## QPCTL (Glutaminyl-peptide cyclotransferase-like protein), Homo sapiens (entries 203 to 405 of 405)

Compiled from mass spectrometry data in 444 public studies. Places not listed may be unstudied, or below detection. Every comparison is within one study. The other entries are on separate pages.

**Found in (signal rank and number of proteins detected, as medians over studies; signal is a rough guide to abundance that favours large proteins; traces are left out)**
• KG-1 cells: #3900 of 6000 (1 study)
• skeletal muscle: #3600 of 5100 (1 study)
• RC-K8 cells: #4400 of 7800 (1 study)
• LP-1 cells: #4500 of 8100 (1 study)
• MCF10A cells: #4300 of 7200 (5 studies, 2200 to 4700)
• BLM cells: #4500 of 7700 (1 study)
• MM.1S cells: #3800 of 5600 (4 studies, 3400 to 5500)
• Caco-2 cells (Homo sapiens with Severe acute respiratory syndrome coronavirus 2): #4400 of 7400 (1 study)
• anterior lens capsule: #3800 of 5500 (1 study)
• Jurkat cells: #4600 of 8000 (4 studies, 3800 to 5100)
• SW480 cells: #4300 of 6900 (5 studies, 1800 to 4400)
• RKO cells: #4400 of 7100 (4 studies, 3600 to 4800)
• colorectal tumor: #5200 of 10000 (1 study)
• embryonic stem cells: #4700 of 8100 (4 studies, 4400 to 5900)
• ovarian tumor: #4700 of 8100 (2 studies, 4500 to 4800)
• NCI-H660 cells: #5100 of 9500 (1 study)
• SNU-423 cells: #4200 of 6600 (1 study)
• U1 cells (Homo sapiens with Human immunodeficiency virus 1): #4200 of 6400 (1 study)
• SH-SY5Y cells: #5100 of 9400 (5 studies, 4000 to 6300)
• Hep3B2.1-7 cells: #4300 of 6600 (1 study)
• OVCAR-8 cells: #4100 of 6000 (1 study)
• LS174T cells: #4100 of 6000 (1 study)
• HEK293 Flp-In cells: #4900 of 8400 (1 study)
• MM6 cells: #4100 of 5900 (1 study)
• OPM-2 cells: #4800 of 8100 (1 study)
• SK-MEL-147 cells: #4800 of 8000 (1 study)
• iPSC-derived neurons: #4600 of 7500 (2 studies, 4500 to 4700)
• lung: #5300 of 9800 (2 studies, 3900 to 6700)
• synovial fibroblasts: #4200 of 6000 (1 study)
• embryoid bodies: #4600 of 7200 (1 study)
• MelJuSo cells: #4400 of 6700 (1 study)
• NCI-H1568 cells: #4600 of 7200 (1 study)
• iPSC-derived cardiac cells: #4500 of 6800 (1 study)
• peripheral blood mononuclear cells: #4500 of 6600 (1 study)
• HAP1 cells: #4700 of 7200 (5 studies, 2800 to 5300)
• microglia: #4700 of 7200 (1 study)
• 1321N1 cells: #5700 of 11000 (1 study)
• iPSC-derived midbrain progenitor cells: #4500 of 6700 (1 study)
• organotypic epidermis: #4600 of 6700 (1 study)
• GP2d cells: #4600 of 6700 (1 study)
• NCI-H929 cells: #5200 of 8500 (1 study)
• colon goblet cells: #4600 of 6800 (1 study)
• A-498 cells: #4900 of 7400 (1 study)
• HaCaT cells: #5400 of 9000 (2 studies, 5400 to 5500)
• placenta barrier model: #4800 of 7000 (1 study)
• Huh7 cells (Homo sapiens with Severe acute respiratory syndrome coronavirus 2): #5000 of 7600 (1 study)
• hTERT RPE-1 cells: #5100 of 7800 (2 studies, 4400 to 5700)
• JJN-3 cells: #5300 of 8400 (1 study)
• BE(2)-C cells: #5100 of 7400 (1 study)
• skin organoid epidermis: #4900 of 7100 (1 study)
• SU.86.86 cells: #5300 of 7900 (1 study)
• SEM cells: #5400 of 8100 (1 study)
• prefrontal cortex: #5600 of 8500 (1 study)
• OCI-Ly1 cells: #5400 of 7900 (1 study)

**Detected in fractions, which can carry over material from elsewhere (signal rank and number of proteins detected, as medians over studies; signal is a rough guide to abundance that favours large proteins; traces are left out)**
• HEK293T cells, REEP5-positive ER membrane vesicles: #460 of 3700 (1 study)
• HEK293T cells, SEC61b-positive ER membrane vesicles: #350 of 1700 (1 study)
• Caco-2 cells, membranes: #590 of 2600 (1 study)
• HEK293 cells, mitochondria: #1200 of 7000 (2 studies, 940 to 1400)
• iPSC-derived cardiac fibroblast matrix, decellularized extracellular matrix: #1100 of 5700 (1 study)
• A549 cells, early endosomes (Homo sapiens with Influenza A virus): #1300 of 7400 (1 study)
• IMR-5 cells, plasma membrane: #1000 of 4500 (1 study)
• PNT2 cells, membranes: #870 of 3000 (1 study)
• K562 cells, mitochondria: #900 of 3100 (1 study)
• induced pluripotent stem cells, mitochondria-enriched membranes: #970 of 3300 (1 study)
• SK-N-AS cells, plasma membrane: #1200 of 4400 (1 study)
• IMR-90 cells, insoluble fraction: #1700 of 7300 (1 study)
• glioblastoma cells, mitochondria-associated membranes: #1800 of 7500 (1 study)
• engineered vascular tissue, soluble extract: #2200 of 8100 (1 study)

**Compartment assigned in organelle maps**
• golgi apparatus: U2OS cells
• endoplasmic reticulum (UniProt gives Golgi): MRC-5 cells, fibroblasts, HEK293 cells
• Golgi apparatus: U2OS cells

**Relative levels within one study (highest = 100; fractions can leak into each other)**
• thyroid cancer cells 100, skin cancer cell lines 64, central nervous system cancer cell lines 62, liver cancer cell lines 60, down to pleura cancer cell lines 34
• RPMI-7951 cells 100, G-361 cells 96, A375 cells 61, SH-4 cells 54, down to SK-MEL-1 cells 37
• Kasumi-10 cells 100, TMD5 cells 96, ALL-PO cells 81, LC4-1 cells 79, down to PF-382 cells 36
• KYSE-270 cells 100, SU.86.86 cells 42, TT cells 23, COR-L24 cells 18
• Caco-2 cells membranes 100, PNT2 cells membranes 55, SK-BR-3 cells membranes 13
• PLC/PRF/5 cells 100, HepG2 cells 67, SNU-387 cells 53, SNU-182 cells 36, down to PH5CH hepatocytes 17
• SK-MEL-2 cells 100, NCI-H2030 cells 70, NCI-H1975 cells 63, K562 cells 60, down to Jurkat cells 28
• PLC/PRF/5 cells 100, HepG2 cells 68, SNU-387 cells 53, SNU-182 cells 36, down to PH5CM-LTb1 cells 7
• astrocytes 100, GIN31 cells 99, GIN28 cells 47, GIN8 cells 17
• KURAMOCHI cells 100, A2780 cells 73, OVSAHO cells 51, IGROV1 cells 47, down to NIH:OVCAR-3 cells 15
• MOLM-16 cells 100, K562 cells 41, NOMO-1 cells 39
• BT-549 cells 100, MCF10A cells 52, MDA-MB-231 cells 7
• fractions of HEK293T cells: REEP5-positive ER membrane vesicles 100, microsomes 10, whole 4
• fractions of HEK293T cells: SEC61b-positive ER membrane vesicles 100, microsomes 20, whole 12
• fractions of MDA-MB-231 cells: motile vesicles 100, large extracellular vesicles 59, blebbisomes 49, small extracellular vesicles 10

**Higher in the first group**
• doxycycline-induced EWSR1-FLI1 knockdown vs untreated, in human A673 Ewing sarcoma cells with doxycycline-inducible EWSR1-FLI1 shRNA: 1.8-fold (n=3)
• EBV infection (28 days) vs uninfected, in primary B cells isolated from human peripheral blood and cultured: 2.1-fold (n=3)
• adipogenic differentiation (14 days) vs undifferentiated, in human bone marrow-derived mesenchymal stromal cells expanded in culture: 2.3-fold (n=5)
• triple-negative breast tumor vs matched adjacent non-tumor tissue, in surgically resected breast tissue from patients with triple-negative breast cancer: 2.2-fold (n=9)
• BT-549 triple-negative breast cancer cells vs non-tumorigenic MCF-10A cells, in human BT-549 breast cancer cells vs human MCF-10A breast epithelial cells: 2-fold (n=9)
• INCB054329 vs vehicle in DSP-corrected organoids, in human pluripotent stem cell-derived cardiac organoids (DM-matured) with corrected DSP gene: 2.6-fold (n=4)
• rosiglitazone vs solvent control, in adipocytes differentiated in culture from stromal vascular fraction cells of human subcutaneous adipose tissue: 1.9-fold (n=7)
• ATP5F1B knockout vs wild type, in human HEK293 cells: 1.9-fold (n=3)
• SDHA knockout vs control, in human HEK293 cells: 1.8-fold (n=3)
• NDUFAF4 knockout vs wild type, in human HEK293T cells: 1.5-fold (n=3)
• RSL3 vs vehicle (DMSO), in human HT-1080 fibrosarcoma cells: 1.4-fold (n=3)
• PHD2 and GSTP1 double knockout vs control, in human HT29 colorectal cancer cells: 1.5-fold (n=3)
• serum starvation (0.01% FBS, 1 day) vs complete medium, in proliferative early-passage human IMR90 lung fibroblasts: 1.8-fold (n=3)
• day 60 vs day 5 of maturation, cTnC D65A mutant, in human iPSC-derived cardiomyocytes: quantified only in D65A day 60 flat (n=3)
• day 7 of differentiation vs day 0 iPSCs, in human Ff-I01 iPSCs differentiated into hepatocyte-like cells in 2D culture: 1.3-fold (n=3)
• day 17 of differentiation vs day 0 iPSCs, in human Ff-I01 iPSCs differentiated into hepatocyte-like cells in 2D culture: 2.5-fold (n=2)
• day 21 of differentiation vs day 0 iPSCs, in human Ff-I01 iPSCs differentiated into hepatocyte-like cells in 2D culture: 2.3-fold (n=3)
• ATP6V1E1 knockdown vs non-targeting control, in lysosomes isolated by Lyso-IP from human K562 CRISPRi cells (total lysosomal extract): 1.4-fold (n=3)
• hepatocellular carcinoma vs intrahepatic cholangiocarcinoma on normal liver, in fresh-frozen tumour tissue from patients with liver or bile duct cancers: 2.4-fold (n=6)
• 10 nM R1881 vs ethanol vehicle, in human LNCaP cells grown in charcoal-stripped serum medium: 2-fold (n=3)
• compound T (48 h) vs DMSO, in human LNCaP cells: 1.7-fold (n=3)
• CL1-5 cell line vs CL1-0 cell line, in membrane proteins from human lung adenocarcinoma cell lines: 2-fold (n=3)
• hypoxia (1% O2) vs normoxia, in mitochondria isolated from human MCF-7 cells: 3.2-fold
• 3T3-L1A-derived extracellular vesicles (2 µg/ml, 48 h) vs untreated, in human MCF-7 breast cancer cells: 1.6-fold (n=9)
• long-term estrogen-deprived (LTED) cells in their own estrogen-free medium vs parental cells in normal medium, in human MCF7 breast cancer cells: 2.4-fold (n=3)
• tamoxifen-resistant (TAMR) cells with 4-hydroxytamoxifen vs parental cells in normal medium, in human MCF7 breast cancer cells: 2.1-fold (n=3)
• palbociclib (7 days) vs DMSO, in serum-containing medium, in human MDA-MB-231 breast cancer cells: 1.8-fold (n=2)
• palbociclib (7 days) vs DMSO, serum-free medium for the last 24 h, in human MDA-MB-231 breast cancer cells: 1.7-fold (n=3)
• formalin-fixed paraffin-embedded vs fresh frozen preservation, in WHO grade I meningioma tumour tissue from patients: 1.9-fold (n=8)
• sotorasib plus JWJ-01-306 vs sotorasib alone (3 days), in human pancreatic ductal adenocarcinoma cells: 1.5-fold (n=3)
• JWJ-01-306 (5 days) vs DMSO, in human pancreatic ductal adenocarcinoma cells: 2.1-fold (n=3)
• sotorasib plus JWJ-01-306 vs sotorasib alone (5 days), in human pancreatic ductal adenocarcinoma cells: 2.2-fold (n=3)
• 5 uM brequinar (24 h) vs DMSO, in human PaTu-8902 pancreatic cancer cells: 1.4-fold (n=3)
• 500 nM brequinar (7 days) vs DMSO, in human PaTu-8902 pancreatic cancer cells: 1.5-fold (n=3)
• 500 nM brequinar (24 h) vs DMSO, in human PaTu-8988T pancreatic cancer cells: 1.4-fold (n=3)
• 5 uM brequinar (24 h) vs DMSO, in human PaTu-8988T pancreatic cancer cells: 2.3-fold (n=3)
• palbociclib alone (enlarged) vs palbociclib plus Torin1 for 6 days, in human RPE1 cells arrested in G1 with palbociclib: 1.4-fold (n=3)
• hypoxia vs normoxia, both at pH 6.4, in human SW1222 colorectal cancer cells: 1.9-fold (n=3)
• acidic pH 6.4 vs pH 7.4, both in hypoxia, in human SW1222 colorectal cancer cells: 1.9-fold (n=3)
• chronic vs acute stimulation at day 6, in in vitro stimulated primary human T cells: 2.6-fold (n=3)
• chronic vs acute stimulation at day 8, in in vitro stimulated primary human T cells: 13-fold (n=3)
• Semliki Forest virus infection vs mock, in human THP-1 cells: 1.6-fold (n=4)
• CPSF6 knockdown vs non-silencing control, both at 37 °C, in human U-2 OS osteosarcoma cells: 1.6-fold (n=4)
• 32 °C vs 37 °C in non-silencing control cells, in human U-2 OS osteosarcoma cells: 1.5-fold (n=4)
• TBXT-inhibiting DARPin D4 vs control DARPin E3_5, both with non-targeting sgRNA, in human UM-Chor1 chordoma cells expressing Cas9: 1.6-fold (n=3)
• TA shRNA knockdown vs no knockdown, both with doxycycline for 9 days, in human WaGa Merkel cell carcinoma cells: 1.8-fold (n=3)

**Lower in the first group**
• DZNep vs vehicle, mock-infected, in human A549-ACE2 cells: quantified only in mock vehicle (n=4)
• HIV-1 and SARS-CoV-2 co-infection vs mock, in primary human brain astrocytes cultured from healthy cortical tissue: 1.3-fold (n=3)
• AAV5 triple transfection (72 h) vs mock transfection, in human FreeStyle 293-F (HEK293) suspension cells: 2-fold (n=3)
• chronic heat stress 39 °C for 4 days vs 37 °C, Hsp90α knockout, in human HEK293T cells: 1.7-fold (n=3)
• sodium butyrate (0.5 mM, 5 days) vs undifferentiated, in human HL-60 clone 15 cells: 1.7-fold (n=4)
• sodium butyrate plus IL-5 (5 days) vs undifferentiated, in human HL-60 clone 15 cells: 1.9-fold (n=4)
• PSTK knockout vs wild type, in human HT-1080 cells: 1.5-fold (n=5)
• Zika virus infection vs mock, in empty-vector control cells, in human Huh7.5 hepatoma cells transduced with lentivirus: 1.7-fold (n=4)
• dengue virus 2 infection vs mock, in empty-vector control cells, in human Huh7.5 hepatoma cells transduced with lentivirus: 2.1-fold (n=5)
• day 1 vs day 0 of neuronal differentiation, in H9 human embryonic stem cells differentiating into induced neurons by NGN2 induction: 1.5-fold (n=2)
• day 2 vs day 0 of neuronal differentiation, in H9 human embryonic stem cells differentiating into induced neurons by NGN2 induction: 1.7-fold (n=2)
• day 4 vs day 0 of neuronal differentiation, in H9 human embryonic stem cells differentiating into induced neurons by NGN2 induction: 1.9-fold (n=2)
• day 6 vs day 0 of neuronal differentiation, in H9 human embryonic stem cells differentiating into induced neurons by NGN2 induction: 2-fold (n=2); this study has 3 more such comparisons
• day 7 of neuronal induction vs undifferentiated iPSCs, in human iPSC-derived cells carrying doxycycline-inducible NGN2, cultured feeder-free: 2.6-fold (n=3)
• day 14 of neuronal induction vs undifferentiated iPSCs, in human iPSC-derived cells carrying doxycycline-inducible NGN2, cultured feeder-free: 1.8-fold (n=3)
• day 3 of neuronal differentiation vs undifferentiated iPSCs, in human KOLF2.1J iPSCs differentiated into neurons in culture: 1.5-fold (n=5)
• day 7 of neuronal differentiation vs undifferentiated iPSCs, in human KOLF2.1J iPSCs differentiated into neurons in culture: 1.7-fold (n=5)
• day 10 of neuronal differentiation vs undifferentiated iPSCs, in human KOLF2.1J iPSCs differentiated into neurons in culture: 2.6-fold (n=5)
• day 14 of neuronal differentiation vs undifferentiated iPSCs, in human KOLF2.1J iPSCs differentiated into neurons in culture: 2.2-fold (n=5); this study has 2 more such comparisons
• basal-out suspension culture vs Matrigel culture, both in differentiation medium for 6 days, in human jejunal enteroids derived from adult stem cells: 1.6-fold (n=4)
• apical-out suspension culture vs Matrigel culture, both in differentiation medium for 6 days, in human jejunal enteroids derived from adult stem cells: 2.4-fold (n=4)
• erdafitinib-resistant vs parental, in human JMSU1 bladder cancer cells: 1.5-fold (n=3)
• chronic BRAF-inhibitor resistant vs parental, both DMSO-treated, in human K029A melanoma cells: 2.1-fold (n=3)
• ovariectomy with vehicle vs intact mice with vehicle, in MM134 human lobular carcinoma cell xenograft tumours grown intraductally in mouse mammary glands: 4.4-fold (n=5)
• ruxolitinib vs untreated, both in hypoxia (1% O2), in mitochondria isolated from human MCF-7 cells: 4.8-fold
• palbociclib (24 h) vs DMSO, in human MM.1S multiple myeloma cells: 1.4-fold (n=2)
• BCL2 inhibitor (72 h) vs DMSO, in human high-grade serous ovarian cancer cells: 1.6-fold (n=3)
• JNJ-64619178 plus indisulam (96 h) vs DMSO, in human PSN1 pancreatic cancer cells: 1.6-fold (n=8)
• 10 µM TBBPA vs DMSO (8 days), in in vitro differentiated human SGBS adipocytes: 2.1-fold (n=4)
• MZ1-resistant vs parental, in human SUM159 breast cancer cells: 2.3-fold (n=4)
• SW620 vs SW480 cells, in human SW620 colorectal adenocarcinoma cells vs human SW480 colorectal adenocarcinoma cells: 1.4-fold (n=3)
• 2% DMSO vs N2B27 medium without DMSO, in human naive pluripotent stem cells differentiated in 2D culture toward trophectoderm: 1.5-fold

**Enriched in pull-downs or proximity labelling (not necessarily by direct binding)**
• FLAG-RSK3 pull-down vs empty FLAG vector pull-down, in anti-FLAG pull-downs from human 293GP cells: 5.6-fold (n=3)
• HA-EDEM2 pull-down vs empty vector pull-down, in anti-HA pull-downs from human A375 melanoma cells: 12-fold (n=3)
• FLAG-Usp25 pull-down vs FLAG tag alone, both infected with influenza A H1N1pdm virus, in anti-FLAG pull-downs from human A549 cells: 2.1-fold (n=3)
• FLAG-PLIN5 pull-down vs FLAG-β-Gal pull-down, in anti-FLAG pull-downs from human AC16 cardiomyocytes: 3.6-fold (n=3)
• FLAG-PLIN5(Δ461-463) pull-down vs FLAG-β-Gal pull-down, in anti-FLAG pull-downs from human AC16 cardiomyocytes: 2.8-fold (n=3)
• IL-12alpha co-IP vs empty vector, both UV-irradiated, in co-immunoprecipitates from transfected human cells: 4.2-fold (n=3)
• IL-23alpha co-IP vs empty vector, both UV-irradiated, in co-immunoprecipitates from transfected human cells: 3.8-fold (n=3)
• Sid bait pull-down vs resin without bait, untreated cells, in Sid-bait resin pull-downs from human cultured cells: quantified only in untreated, Sid (n=3)
• Sid bait pull-down vs resin without bait, monensin-treated cells, in Sid-bait resin pull-downs from human cultured cells: quantified only in monensin, Sid (n=3)
• TXNDC15-GFP pull-down vs control IP, in GFP pull-downs from human cultured epithelial cells: 36-fold (n=2)
• FLAG-BAD pull-down vs empty vector pull-down, in anti-FLAG pull-downs from human HCT116 colon cancer cells: 2.4-fold (n=6)
• wild-type GCase pull-down vs empty vector control, in anti-FLAG pull-downs from human Flp-In T-REx HEK293 cells inducibly expressing V5-FLAG-tagged GCase or empty vector: 4.5-fold (n=2)
• E326K GCase pull-down vs empty vector control, in anti-FLAG pull-downs from human Flp-In T-REx HEK293 cells inducibly expressing V5-FLAG-tagged GCase or empty vector: 4.1-fold (n=2)
• L444P GCase pull-down vs empty vector control, in anti-FLAG pull-downs from human Flp-In T-REx HEK293 cells inducibly expressing V5-FLAG-tagged GCase or empty vector: 5.4-fold (n=2)
• wild-type GATAD1 pull-down vs non-induced control, in anti-FLAG pull-downs from human Flp-In T-REx HEK-293 cells expressing BirA-FLAG-GATAD1: 2.8-fold (n=3)
• full-length MAGOH pull-down vs anti-FLAG control, in anti-FLAG pull-downs from human HEK-293 cells: quantified only in MAGOH full length (n=3)
• Af1521 beads vs empty beads, with wild-type PARP14 expressed, in Af1521 macrodomain pull-downs from human HEK293T cells expressing YFP-PARP14 vs empty control-bead pull-downs from human HEK293T cells expressing YFP-PARP14: 12-fold (n=5, technical repeats)
• Af1521 beads vs empty beads, with macrodomain 1 mutant PARP14 expressed, in Af1521 macrodomain pull-downs from human HEK293T cells expressing YFP-PARP14 vs empty control-bead pull-downs from human HEK293T cells expressing YFP-PARP14: 16-fold (n=5, technical repeats)
• EMC1-myc (Bpa variants) pull-down vs empty vector control, in anti-myc pull-downs from human HEK293T cells: 4.4-fold (n=4)
• FLAG-BAD pull-down vs empty vector pull-down, in anti-FLAG pull-downs from human HKE3 colon cancer cells: 3.1-fold (n=6)
• galectin-9 IP vs isotype IgG IP, in anti-galectin-9 immunoprecipitates from human monocyte-derived dendritic cells vs anti-IgG isotype control immunoprecipitates from human monocyte-derived dendritic cells: quantified only in Gal9 IP (n=3)
• 673A-Ald probe pull-down vs DMSO no-probe control, in streptavidin pull-downs from human cells with doxycycline-induced NRAS Q61R expression after 14 days of senescence induction: 2.6-fold (n=4)

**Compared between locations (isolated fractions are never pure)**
• late vs early endosomes, infected without amphotericin B, in Homo sapiens A549 cells: 3-fold lower (n=3)
• density fraction 7 (mitochondria-enriched EVs) vs fraction 4 (endo-lysosomal-enriched EVs), in extracellular vesicles isolated by density gradient from postmortem brain tissue of individuals with Alzheimer's disease: 2.1-fold higher (n=8)
• isolated cerebral vessels vs bulk cortical tissue, in cortical brain tissue of healthy adult humans: 2.6-fold higher (n=4)
• FOXJ1-positive vs FOXJ1-negative epithelium, in laser-microdissected epithelial cells from human fallopian tube lesions and high-grade serous carcinoma: 1.6-fold lower (n=25)
• nuclear vs cytoplasmic fraction, mock-infected, in Homo sapiens foreskin fibroblasts: 1.9-fold higher (n=3)
• immortalized HCMEC/D3 cells vs primary HBMVEC, in Homo sapiens: 2.5-fold lower (n=3)
• nuclear fraction vs cytoplasmic fraction, in Homo sapiens HEK293F cells: 2.8-fold higher (n=4)
• microsomes vs cell lysate, in human HEK293T cells expressing cleavable epitope-tagged REEP5: 2.4-fold higher (n=3)
• microsomes vs cell lysate, in human HEK293T cells expressing cleavable epitope-tagged SEC61b: 1.6-fold higher (n=3)
• HepG2 cells vs PH5CH hepatocytes, in Homo sapiens: 3.9-fold higher (n=3)
• HLE cells vs PH5CH hepatocytes, in Homo sapiens: 1.9-fold higher (n=3)
• KURAMOCHI vs OVSAHO cells, in Homo sapiens: 1.8-fold higher (n=6)
• KURAMOCHI vs NIHOVCAR3 cells, in Homo sapiens: 6-fold higher (n=6)
• KURAMOCHI vs CAOV3 cells, in Homo sapiens: 2.1-fold higher (n=6)
• MoVes vs small EVs, in extracellular vesicles from human MDA-MB-231 breast cancer cells: 10-fold higher (n=3)
• islets vs exocrine tissue, non-pregnant, in Homo sapiens: 2-fold lower (n=6)
• RKO cells vs iPSCs, in Homo sapiens: 1.7-fold lower (n=3)